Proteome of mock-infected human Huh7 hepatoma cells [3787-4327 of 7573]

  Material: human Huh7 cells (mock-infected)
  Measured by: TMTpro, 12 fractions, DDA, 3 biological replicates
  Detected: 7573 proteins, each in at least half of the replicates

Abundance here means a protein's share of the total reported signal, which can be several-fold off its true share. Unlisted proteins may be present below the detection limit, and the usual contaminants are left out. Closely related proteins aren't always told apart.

  UCK2 — 20 ppm
  LRRC1 — 20 ppm
  GLMP — 20 ppm
  KANK1 — 20 ppm
  RABAC1 — 20 ppm
  CGGBP1 — 20 ppm
  GPHN — 20 ppm
  TPRG1L — 20 ppm
  ZZEF1 — 20 ppm
  RAB11FIP5 — 20 ppm
  BCKDHB — 20 ppm
  GOSR2 — 20 ppm
  CCN2 — 20 ppm
  MTERF4 — 20 ppm
  AK6 — 20 ppm
  VPS72 — 20 ppm
  UBE2E1 — 20 ppm
  LNPEP — 20 ppm
  CAPN7 — 20 ppm
  ERG28 — 20 ppm
  FAM114A1 — 20 ppm
  RPP30 — 20 ppm
  TRAPPC5 — 20 ppm
  WAC — 20 ppm
  CDK9 — 20 ppm
  MPV17L2 — 20 ppm
  NRBP1 — 20 ppm
  PGGT1B — 20 ppm
  LGMN — 20 ppm
  C19orf47 — 20 ppm
  PRKRIP1 — 20 ppm
  C8orf82 — 20 ppm
  AGXT2 — 20 ppm
  ZWILCH — 20 ppm
  CHMP6 — 20 ppm
  COG7 — 20 ppm
  UFSP2 — 20 ppm
  UBE2R2 — 20 ppm
  PUS7L — 20 ppm
  PPM1H — 20 ppm
  CNOT4 — 20 ppm
  MPP1 — 20 ppm
  TMUB1 — 20 ppm
  BRAT1 — 20 ppm
  CDC42BPB — 20 ppm
  SNTB2 — 20 ppm
  MAP2K4 — 20 ppm
  ITPKA — 20 ppm
  SUV39H2 — 20 ppm
  ZNF516 — 20 ppm
  TEFM — 20 ppm
  CMBL — 20 ppm
  RNASEH2A — 20 ppm
  CCL20 — 20 ppm
  NHERF2 — 20 ppm
  THBS1 — 20 ppm
  USP16 — 20 ppm
  MAPK3 — 20 ppm
  UBE2H — 20 ppm
  ABCC4 — 20 ppm
  DCAF16 — 20 ppm
  DIAPH3 — 19 ppm
  MEAF6 — 19 ppm
  ATRAID — 19 ppm
  ANKRD17 — 19 ppm
  GIPC1 — 19 ppm
  LRRC8D — 19 ppm
  TBK1 — 19 ppm
  AMT — 19 ppm
  RIPK1 — 19 ppm
  PLXNA1 — 19 ppm
  PDF — 19 ppm
  CEPT1 — 19 ppm
  ALG11 — 19 ppm
  NAT8 — 19 ppm
  INA — 19 ppm
  CALCOCO2 — 19 ppm
  NOPCHAP1 — 19 ppm
  ACOX3 — 19 ppm
  RING1 — 19 ppm
  NUDT16 — 19 ppm
  ITGB5 — 19 ppm
  FKBP1A — 19 ppm
  SP1 — 19 ppm
  VPS16 — 19 ppm
  GDAP1 — 19 ppm
  HOOK1 — 19 ppm
  DHRS13 — 19 ppm
  NEK6 — 19 ppm
  MCAM — 19 ppm
  ACTR10 — 19 ppm
  NFRKB — 19 ppm
  SLC39A10 — 19 ppm
  POLR3E — 19 ppm
  C3orf38 — 19 ppm
  TADA3 — 19 ppm
  TMED1 — 19 ppm
  MCUR1 — 19 ppm
  NEK9 — 19 ppm
  CSTF2T — 19 ppm
  FGL1 — 19 ppm
  COMMD3 — 19 ppm
  NCOA6 — 19 ppm
  B3GALT6 — 19 ppm
  CD9 — 19 ppm
  SHC1 — 19 ppm
  ATG7 — 19 ppm
  UBLCP1 — 19 ppm
  TMEM205 — 19 ppm
  ACAD10 — 19 ppm
  POP4 — 19 ppm
  RMND1 — 19 ppm
  MBNL1 — 19 ppm
  UBE2J2 — 19 ppm
  LDAH — 19 ppm
  CABIN1 — 19 ppm
  FKBP7 — 19 ppm
  LRIF1 — 19 ppm
  AK5 — 19 ppm
  ATG4B — 19 ppm
  DNAJC5 — 19 ppm
  TAB1 — 19 ppm
  RNF214 — 19 ppm
  FCF1 — 19 ppm
  PLXND1 — 19 ppm
  PPIL3 — 19 ppm
  UFC1 — 19 ppm
  TRMT61A — 19 ppm
  UPF3B — 19 ppm
  GPC6 — 19 ppm
  PRMT7 — 19 ppm
  MPP2 — 19 ppm
  TAF2 — 19 ppm
  UBR7 — 19 ppm
  PRKCD — 19 ppm
  PHF2 — 19 ppm
  GRPEL2 — 19 ppm
  POLR3C — 19 ppm
  ECSIT — 19 ppm
  NUDT3 — 19 ppm
  SLC38A3 — 19 ppm
  H6PD — 19 ppm
  ENOPH1 — 19 ppm
  PPP1R9B — 19 ppm
  DNAJC17 — 19 ppm
  RAB9A — 19 ppm
  ADPRS — 19 ppm
  LPP — 19 ppm
  ECT2 — 19 ppm
  SDHD — 19 ppm
  CRK — 19 ppm
  VANGL1 — 19 ppm
  ELP4 — 18 ppm
  SLC35A2 — 18 ppm
  C8orf33 — 18 ppm
  MAP2K7 — 18 ppm
  SLC25A17 — 18 ppm
  TRIP4 — 18 ppm
  HDHD3 — 18 ppm
  CHMP3 — 18 ppm
  PLCB3 — 18 ppm
  RPUSD3 — 18 ppm
  TRAPPC6B — 18 ppm
  WASHC4 — 18 ppm
  TRMU — 18 ppm
  SKP2 — 18 ppm
  MCEE — 18 ppm
  TPMT — 18 ppm
  ESS2 — 18 ppm
  AACS — 18 ppm
  IRF2BPL — 18 ppm
  MAP4K5 — 18 ppm
  UHRF2 — 18 ppm
  XRCC4 — 18 ppm
  HMGN4 — 18 ppm
  IGF1R — 18 ppm
  RAP1GDS1 — 18 ppm
  USP11 — 18 ppm
  LAMTOR5 — 18 ppm
  UBN1 — 18 ppm
  REEP3 — 18 ppm
  YIPF6 — 18 ppm
  HAUS4 — 18 ppm
  GTF2H4 — 18 ppm
  SH3TC1 — 18 ppm
  TRAPPC4 — 18 ppm
  BLTP3B — 18 ppm
  RBM38 — 18 ppm
  KIF3B — 18 ppm
  GFUS — 18 ppm
  UBE2G2 — 18 ppm
  SUMO2 — 18 ppm
  EIF4ENIF1 — 18 ppm
  STX8 — 18 ppm
  PI4KB — 18 ppm
  GPX4 — 18 ppm
  GOLPH3 — 18 ppm
  SMPDL3A — 18 ppm
  MAGEB2 — 18 ppm
  MERTK — 18 ppm
  STK38 — 18 ppm
  TRAPPC3 — 18 ppm
  TNPO2 — 18 ppm
  HIP1 — 18 ppm
  SNF8 — 18 ppm
  CPT1A — 18 ppm
  CCDC167 — 18 ppm
  ANAPC4 — 18 ppm
  ARPIN — 18 ppm
  TMEM230 — 18 ppm
  MBLAC2 — 18 ppm
  SERINC1 — 18 ppm
  CETN3 — 18 ppm
  ZNF592 — 18 ppm
  CDK6 — 18 ppm
  DPH2 — 18 ppm
  BAX — 18 ppm
  TBC1D9B — 18 ppm
  ALG9 — 18 ppm
  RIOK1 — 18 ppm
  ZNF24 — 18 ppm
  GTF2A2 — 18 ppm
  TTC27 — 18 ppm
  UBQLN2 — 18 ppm
  ABCC1 — 18 ppm
  LSM8 — 18 ppm
  DOCK4 — 18 ppm
  APC — 18 ppm
  TAPT1 — 18 ppm
  NMNAT1 — 18 ppm
  MRPS18A — 18 ppm
  POLR2F — 18 ppm
  SIPA1L1 — 18 ppm
  COPS8 — 18 ppm
  LZIC — 18 ppm
  USP13 — 18 ppm
  SLC25A19 — 18 ppm
  PFDN1 — 17 ppm
  SRC — 17 ppm
  CRYZL1 — 17 ppm
  SOAT2 — 17 ppm
  CCDC97 — 17 ppm
  OTUD4 — 17 ppm
  ARF5 — 17 ppm
  FAM169A — 17 ppm
  FUCA2 — 17 ppm
  DBR1 — 17 ppm
  ORMDL2 — 17 ppm
  MFSD10 — 17 ppm
  NUB1 — 17 ppm
  ATP6V1G1 — 17 ppm
  TMEM87A — 17 ppm
  PNKP — 17 ppm
  GTPBP8 — 17 ppm
  DPY19L1 — 17 ppm
  LZTFL1 — 17 ppm
  NME2P1 — 17 ppm
  LZTS2 — 17 ppm
  ATF2 — 17 ppm
  TLK2 — 17 ppm
  MICAL3 — 17 ppm
  ATAD5 — 17 ppm
  HSD17B7 — 17 ppm
  MAN1A2 — 17 ppm
  MRI1 — 17 ppm
  AFF4 — 17 ppm
  TSR2 — 17 ppm
  DR1 — 17 ppm
  WEE1 — 17 ppm
  POMK — 17 ppm
  DIS3L2 — 17 ppm
  ZCCHC3 — 17 ppm
  RPS27L — 17 ppm
  EXD2 — 17 ppm
  DYNLT1 — 17 ppm
  FST — 17 ppm
  OSBPL9 — 17 ppm
  STRN4 — 17 ppm
  MTM1 — 17 ppm
  MRPL54 — 17 ppm
  ASCC1 — 17 ppm
  LYRM2 — 17 ppm
  RFK — 17 ppm
  SNX33 — 17 ppm
  FNBP4 — 17 ppm
  UBR1 — 17 ppm
  CHTF18 — 17 ppm
  CDC6 — 17 ppm
  POLG2 — 17 ppm
  UBXN7 — 17 ppm
  OSGEP — 17 ppm
  BRMS1 — 17 ppm
  SLC7A11 — 17 ppm
  ARAP1 — 17 ppm
  MYO5A — 17 ppm
  ELMO2 — 17 ppm
  OGA — 17 ppm
  L3MBTL2 — 17 ppm
  RETREG3 — 17 ppm
  PRUNE1 — 17 ppm
  MGLL — 17 ppm
  TMEM131 — 17 ppm
  SMG8 — 17 ppm
  PSEN1 — 17 ppm
  POLE3 — 17 ppm
  CDYL — 17 ppm
  CASP3 — 17 ppm
  YIF1A — 17 ppm
  AGA — 17 ppm
  CENPE — 17 ppm
  SLBP — 17 ppm
  RPS6KA1 — 17 ppm
  HECTD3 — 17 ppm
  SNX4 — 17 ppm
  GLMN — 17 ppm
  PSMG2 — 17 ppm
  SLC2A3 — 17 ppm
  SH3BP4 — 16 ppm
  USP34 — 16 ppm
  LPCAT1 — 16 ppm
  COMMD4 — 16 ppm
  SLC30A9 — 16 ppm
  PAXIP1 — 16 ppm
  SFXN2 — 16 ppm
  MRS2 — 16 ppm
  DCAF8 — 16 ppm
  HNF1A — 16 ppm
  ZDBF2 — 16 ppm
  MAP2K6 — 16 ppm
  POLR2I — 16 ppm
  PDCD2L — 16 ppm
  CRLF3 — 16 ppm
  PEX11B — 16 ppm
  RNF113A — 16 ppm
  BRD8 — 16 ppm
  COX11 — 16 ppm
  INO80 — 16 ppm
  ITCH — 16 ppm
  AAR2 — 16 ppm
  BIRC5 — 16 ppm
  RELA — 16 ppm
  AGO2 — 16 ppm
  RRAGA — 16 ppm
  NUBP2 — 16 ppm
  GTPBP6 — 16 ppm
  EPN2 — 16 ppm
  MTRR — 16 ppm
  MED12 — 16 ppm
  GOLGA1 — 16 ppm
  TP53RK — 16 ppm
  AKT2 — 16 ppm
  MLH1 — 16 ppm
  MTR — 16 ppm
  SPG7 — 16 ppm
  NABP2 — 16 ppm
  HSD17B8 — 16 ppm
  KIF1B — 16 ppm
  RSRC2 — 16 ppm
  CACTIN — 16 ppm
  CCNA2 — 16 ppm
  DNPH1 — 16 ppm
  PTRHD1 — 16 ppm
  VPS4A — 16 ppm
  VPS39 — 16 ppm
  ISG15 — 16 ppm
  C3 — 16 ppm
  PIAS4 — 16 ppm
  IFT25 — 16 ppm
  NLRC4 — 16 ppm
  SREBF2 — 16 ppm
  STAU2 — 16 ppm
  SMYD5 — 16 ppm
  BICRA — 16 ppm
  TGFBR1 — 16 ppm
  ELOVL2 — 16 ppm
  NAA20 — 16 ppm
  PKN1 — 16 ppm
  QTRT1 — 16 ppm
  GNAI1 — 16 ppm
  ADISSP — 16 ppm
  DENND4A — 16 ppm
  CEP78 — 16 ppm
  MPDZ — 16 ppm
  NGLY1 — 16 ppm
  KDM1B — 16 ppm
  MGRN1 — 16 ppm
  GLCE — 16 ppm
  PEX13 — 16 ppm
  MAP3K20 — 16 ppm
  SPG11 — 16 ppm
  MED8 — 16 ppm
  STK26 — 16 ppm
  MYORG — 16 ppm
  SLC12A4 — 16 ppm
  YIPF5 — 16 ppm
  GPX1 — 15 ppm
  NCKIPSD — 15 ppm
  VEZT — 15 ppm
  NUDT19 — 15 ppm
  CERT1 — 15 ppm
  ZNF609 — 15 ppm
  ABI2 — 15 ppm
  SMAP1 — 15 ppm
  KCTD15 — 15 ppm
  INTS12 — 15 ppm
  NUF2 — 15 ppm
  TMEM135 — 15 ppm
  NUDT12 — 15 ppm
  CASP6 — 15 ppm
  MET — 15 ppm
  ATP11B — 15 ppm
  COQ3 — 15 ppm
  STK4 — 15 ppm
  PATZ1 — 15 ppm
  RDH10 — 15 ppm
  USP8 — 15 ppm
  GSN — 15 ppm
  FAIM — 15 ppm
  OIP5 — 15 ppm
  LANCL1 — 15 ppm
  AKR1C1 — 15 ppm
  COX19 — 15 ppm
  NECTIN3 — 15 ppm
  BAG3 — 15 ppm
  STEEP1 — 15 ppm
  SLC5A6 — 15 ppm
  SMTN — 15 ppm
  TMBIM6 — 15 ppm
  CEBPB — 15 ppm
  TTI1 — 15 ppm
  ZFP91 — 15 ppm
  CTBP2 — 15 ppm
  UBR2 — 15 ppm
  BTBD2 — 15 ppm
  TRAM2 — 15 ppm
  TRIM27 — 15 ppm
  SLC30A7 — 15 ppm
  WDR76 — 15 ppm
  SCAMP2 — 15 ppm
  ERCC4 — 15 ppm
  TNRC6B — 15 ppm
  NAA40 — 15 ppm
  SURF2 — 15 ppm
  UBE2G1 — 15 ppm
  ACADS — 15 ppm
  RBBP9 — 15 ppm
  EMC4 — 15 ppm
  NME3 — 15 ppm
  SORT1 — 15 ppm
  KAT8 — 15 ppm
  DHRS1 — 15 ppm
  NUDT16L1 — 15 ppm
  KAT2A — 15 ppm
  EP300 — 15 ppm
  TRMT10A — 15 ppm
  RNF169 — 15 ppm
  MPDU1 — 15 ppm
  FAM114A2 — 15 ppm
  BEND3 — 15 ppm
  ZNF622 — 15 ppm
  ETNK1 — 15 ppm
  TBC1D10B — 15 ppm
  CHKA — 15 ppm
  GAMT — 15 ppm
  GUK1 — 15 ppm
  ZNF146 — 15 ppm
  F8A1 — 15 ppm
  SDC2 — 15 ppm
  CTDP1 — 15 ppm
  GSK3B — 15 ppm
  ACAD8 — 15 ppm
  PPP1R9A — 15 ppm
  FLCN — 15 ppm
  CANT1 — 15 ppm
  ZWINT — 15 ppm
  NXT1 — 15 ppm
  MRPL55 — 14 ppm
  INTS14 — 14 ppm
  CHAC2 — 14 ppm
  FAR1 — 14 ppm
  TUBGCP3 — 14 ppm
  OCLN — 14 ppm
  RNF5 — 14 ppm
  STX6 — 14 ppm
  CAMK2G — 14 ppm
  TAF6L — 14 ppm
  FBXO28 — 14 ppm
  CHEK1 — 14 ppm
  PTDSS2 — 14 ppm
  SH2D4A — 14 ppm
  SLC38A4 — 14 ppm
  HERC4 — 14 ppm
  AKAP10 — 14 ppm
  KCTD3 — 14 ppm
  TTC13 — 14 ppm
  SALL2 — 14 ppm
  RMC1 — 14 ppm
  SEPTIN8 — 14 ppm
  WRNIP1 — 14 ppm
  WDR37 — 14 ppm
  ZNG1C — 14 ppm
  RNF128 — 14 ppm
  SERPING1 — 14 ppm
  ACTR5 — 14 ppm
  ZNF330 — 14 ppm
  CFH — 14 ppm
  ZNF629 — 14 ppm
  FHOD1 — 14 ppm
  BCAR1 — 14 ppm
  ARAF — 14 ppm
  KEAP1 — 14 ppm
  OXNAD1 — 14 ppm
  NDUFAF5 — 14 ppm
  ERI3 — 14 ppm
  PAXBP1 — 14 ppm
  SAP130 — 14 ppm
  FAM83D — 14 ppm
  MYO19 — 14 ppm
  CEP131 — 14 ppm
  SLC46A1 — 14 ppm
  NT5C — 14 ppm
  GGA1 — 14 ppm
  ING5 — 14 ppm
  TIMM10 — 14 ppm
  SUDS3 — 14 ppm
  C1orf174 — 14 ppm
  SMG9 — 14 ppm
  XYLB — 14 ppm
  MAP7D1 — 14 ppm
  CIC — 14 ppm
  SLX9 — 14 ppm
  ARHGEF18 — 14 ppm
  ACYP1 — 14 ppm
  SHOC2 — 14 ppm
  MTMR1 — 14 ppm
  REEP4 — 14 ppm
  TRUB1 — 14 ppm
  LGALS1 — 14 ppm
  SEC11C — 14 ppm
  RSBN1L — 14 ppm
  KLHL7 — 14 ppm